# At5g48790, LOW PSII ACCUMULATION protein (DUF1995) in Arabidopsis thaliana

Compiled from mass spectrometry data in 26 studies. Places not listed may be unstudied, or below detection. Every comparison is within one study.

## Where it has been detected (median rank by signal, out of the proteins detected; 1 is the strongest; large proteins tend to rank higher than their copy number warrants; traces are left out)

• whole plant  #1900 of 4600 (3 studies, 1600 to 2000)
• leaf  #1600 of 2600 (5 studies, 800 to 1800)
• seedling  #2500 of 4600 (7 studies, 1500 to 3400)
• shoot  #2700 of 4800 (4 studies, 2200 to 3800)
• leaf epidermis (Arabidopsis thaliana with Fusarium graminearum)  #2400 of 3600 (1 study)
• leaf epidermis  #2500 of 3700 (1 study)
• seed  #4200 of 7800 (1 study)

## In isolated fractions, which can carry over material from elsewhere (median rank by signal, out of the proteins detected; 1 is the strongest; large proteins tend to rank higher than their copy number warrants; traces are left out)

• shoot, thylakoids  #260 of 2600 (1 study)
• leaf, thylakoid membranes  #580 of 2000 (1 study)

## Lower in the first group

• pNHP1 line vs wild type, in leaves of 28-day-old Arabidopsis thaliana plants: 4.4x (n=3)
• pNHP2 line vs wild type, in leaves of 28-day-old Arabidopsis thaliana plants: 3.4x (n=3)
• clpc1 mutant vs wild type, in seedlings of Arabidopsis thaliana Col-0: 1.5x (n=3)
• gun1-101 clpc1 double mutant (20 days) vs wild type (11 days), in seedlings of Arabidopsis thaliana Col-0: 4.1x (n=3)

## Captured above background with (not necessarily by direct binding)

• SWP73B-YFP pull-down vs YFP-only control, in anti-GFP pull-downs from three-week-old Arabidopsis thaliana plants: 2.5x (n=6)
• TurboID-ROP6 pull-down vs TurboID-YFP alone, both IAA-treated, in streptavidin pull-downs from 7-day-old Arabidopsis thaliana seedlings expressing TurboID-Venus-ROP6 vs streptavidin pull-downs from 7-day-old Arabidopsis thaliana seedlings expressing TurboID-YFP: 7.6x (n=3)